# UPF0381 protein YfcZ (yfcZ), Escherichia coli

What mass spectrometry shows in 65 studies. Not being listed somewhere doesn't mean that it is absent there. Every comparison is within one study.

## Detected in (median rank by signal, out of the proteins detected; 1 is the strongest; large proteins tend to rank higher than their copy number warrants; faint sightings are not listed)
cultured cells (Escherichia coli with Escherichia phage hildybeyeler) [no. 150 of 2400 (1 study)]
biofilm [no. 420 of 2100 (2 studies, 170 to 680)]
adhered cells [no. 320 of 1000 (1 study)]
cultured cells (Escherichia coli with Eggerthella lenta) [no. 400 of 1300 (1 study)]
cultured cells [no. 610 of 1800 (50 studies, middle half 270 to 880)]
cultured cells (Escherichia coli with Escherichia virus T7) [no. 900 of 2700 (1 study)]
SNU-C5 cells (Homo sapiens with Escherichia coli) [no. 5400 of 9100 (1 study)]

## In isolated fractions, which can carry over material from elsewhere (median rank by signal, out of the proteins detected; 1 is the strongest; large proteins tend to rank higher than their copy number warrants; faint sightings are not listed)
cultured cells, Tris-soluble fraction [no. 110 of 830 (1 study)]
cultured cells, soluble high molecular weight fraction [no. 340 of 1800 (1 study)]
cultured cells, insoluble fraction [no. 360 of 2000 (2 studies, 260 to 460)]

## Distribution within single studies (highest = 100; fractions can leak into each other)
fractions of cultured cells: Tris-soluble fraction 100, Tris/Triton X-100-soluble fraction 3

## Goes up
Escherichia coli K12 cells recovered from titanium discs after 24 h | nanopillar surface NW-850-5 vs smooth titanium control surface | 1.4-fold (n=3)
Escherichia coli K-12 DH5α cells grown in M9LB medium | early stationary phase vs exponential phase | 4.4-fold (n=3)
OOPS interphase (protein-RNA adducts) from UV-cross-linked Escherichia coli K-12 DH5α cells grown in M9LB medium | early stationary phase vs exponential phase | 2.7-fold (n=3)
Escherichia coli K-12 MG1655 cultures in minimal medium | 0.95 mM glyphosate added at 4 h (acute) vs vehicle control | 1.6-fold (n=3)
Escherichia coli BW25113 cells grown in M9 minimal medium | glucose plus casamino acids vs glucose only, wild type | quantified only in WT CAA (n=3)
Escherichia coli cells grown in M9 minimal medium | glucose plus casamino acids vs glucose only, strain LY177 | 2.2-fold (n=3)
engineered E. coli strain MX203 cultures | 0.5 mM IPTG vs no IPTG, phaB plasmid | 2.3-fold (n=3)
human SNU-C5 colorectal cancer cells | EPEC-0 infection (2 h) vs uninfected | 8.6-fold (n=2)
human SNU-C5 colorectal cancer cells | EPEC-2 infection (2 h) vs uninfected | 39-fold (n=2)
human SNU-C5 colorectal cancer cells | EPEC-1 TirAA infection (2 h) vs uninfected | 56-fold (n=2)

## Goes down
Escherichia coli K-12 MG1655 cells | L31 deletion vs wild type | 11-fold (n=3)
Escherichia coli BW25113 cultures carrying the pMW118 vector | CP4-57 prophage deletion vs wild type, both with pMW118 vector | 1.7-fold (n=3)
Escherichia coli BW25113 total proteome | combined ettA, uup, yheS and ybiT deletion vs wild type | 1.6-fold (n=2)
Escherichia coli clinical strain MS14387 cells | human serum vs RPMI medium, 2 h | 1.6-fold (n=6)
uropathogenic Escherichia coli CFT073 cells grown in MOPS glucose minimal medium | aerobic vs anaerobic growth, wild type | 4-fold (n=3)
Escherichia coli K-12 MG1655 cells grown in MOPS glucose minimal medium | aerobic vs anaerobic growth, wild type | 4.2-fold (n=3)
Escherichia coli K-12 cells growing in LB | 90 min outgrowth vs stationary phase (0 min) | 1.5-fold (n=2)
Escherichia coli K-12 MG1655 cells grown in Gutnick minimal medium and nitrogen-starved for 24 h | sdsR deletion vs wild type | 1.3-fold (n=3)
Escherichia coli K-12 MG1655 cells grown in Gutnick minimal medium and nitrogen-starved for 24 h | hfq deletion vs wild type | 2.2-fold (n=3)
engineered formatotrophic Escherichia coli K4 strains carrying the mevalonate pathway plasmid | K4M* strain vs K4e parental strain, during mevalonate production | 2-fold (n=4)
engineered formatotrophic Escherichia coli K4 strains carrying the mevalonate pathway plasmid | evolved K4Me2 vs K4e parental strain, during mevalonate production | 1.8-fold (n=4)
engineered formatotrophic Escherichia coli K4 strains | K4M* strain vs K4e parental strain | 1.7-fold (n=3)
engineered formatotrophic Escherichia coli K4 strains | evolved K4Me2 vs K4e parental strain | 2.1-fold (n=3)
soluble fraction of E. coli delta metC cells grown in minimal medium to stationary phase | Resc4 expression vs natural metC expression | 2.7-fold (n=3)

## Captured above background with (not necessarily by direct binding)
probe-labelled Escherichia coli K-12 cells, avidin pull-down | probe A-PM-P2 50 µM vs DMSO | 2.5-fold (n=4)
Escherichia coli cultures labelled with lipoic acid probe and enriched on avidin beads | probe 1 (100 µM) vs DMSO | 4.1-fold (n=4)

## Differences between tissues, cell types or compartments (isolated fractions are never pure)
Escherichia coli K-12 MG1655 cells grown in LB to early stationary phase | Tris/Triton X-100-soluble fraction vs Tris-soluble fraction | 21-fold lower (n=3)
Escherichia coli cultured cells | outer membrane vesicles vs parent whole bacteria | 21-fold lower (n=3)